Title: Bos taurus CD59 – CD59 glycoprotein

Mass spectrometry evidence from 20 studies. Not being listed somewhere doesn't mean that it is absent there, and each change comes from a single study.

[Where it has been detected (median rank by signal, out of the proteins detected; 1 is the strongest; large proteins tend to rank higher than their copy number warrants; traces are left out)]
milk (Bos mutus with Bos taurus) [rank 95 of 410 (1 study)]
sour cream (microbial community with Bos taurus) [rank 110 of 400 (1 study)]
cottage cheese (microbial community with Bos taurus) [rank 200 of 700 (1 study)]
blood plasma [rank 100 of 180 (1 study)]
milk [rank 160 of 400 (3 studies, 74 to 180)]
kefir (microbial community with Bos taurus) [rank 180 of 390 (1 study)]
sperm [rank 460 of 1700 (3 studies, 300 to 600)]
Brie cheese (microbial community with Bos taurus) [rank 410 of 1400 (1 study)]
vitreous humor [rank 410 of 1200 (1 study)]
yogurt (microbial community with Bos taurus) [rank 350 of 580 (1 study)]
granulosa cells [rank 1400 of 4100 (1 study)]
corpus luteum [rank 1000 of 1700 (1 study)]
rumen epithelium [rank 1900 of 3000 (1 study)]
submandibular gland [rank 2100 of 3100 (1 study)]
testis [rank 2700 of 4400 (1 study)]

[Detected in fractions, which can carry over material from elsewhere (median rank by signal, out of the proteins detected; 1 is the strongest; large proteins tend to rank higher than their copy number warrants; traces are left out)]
uterine fluid, extracellular vesicles [rank 110 of 2100 (1 study)]
milk, extracellular vesicles [rank 52 of 500 (2 studies, 44 to 61)]
infant formula, extracellular vesicles [rank 80 of 480 (1 study)]
rod outer segments, membranes [rank 220 of 2900 (1 study)]
blood serum, filter-retained particles [rank 150 of 1100 (1 study)]
seminal plasma, extracellular vesicles [rank 300 of 1800 (1 study)]
heart, mitochondria [rank 540 of 3500 (1 study)]

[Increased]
subclinical mastitis vs healthy, in blood serum of dairy cows: 1.7× (n=10)
pregnancy month >7 vs month 1-2, in corpus luteum of German Fleckvieh dairy cows: 2.6× (n=8)

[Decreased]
estrous cycle day >18 vs day 13-17 (regression), in corpus luteum of German Fleckvieh dairy cows: 1.8× (n=8)